Acinetobacter baumannii eno (Enolase)

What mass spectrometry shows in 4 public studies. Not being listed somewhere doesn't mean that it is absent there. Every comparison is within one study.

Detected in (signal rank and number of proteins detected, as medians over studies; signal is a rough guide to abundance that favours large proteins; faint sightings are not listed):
• cultured cells  rank 83 of 1800 (3 studies, 50 to 120)

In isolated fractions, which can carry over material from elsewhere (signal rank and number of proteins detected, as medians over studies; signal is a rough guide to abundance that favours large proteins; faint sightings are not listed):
• cultured cells, culture medium  rank 180 of 820 (1 study)

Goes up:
• surA skp degP triple knockout vs wild type [whole-cell lysates of Acinetobacter baumannii AB5075 grown in LB]: 1.6x (n=3)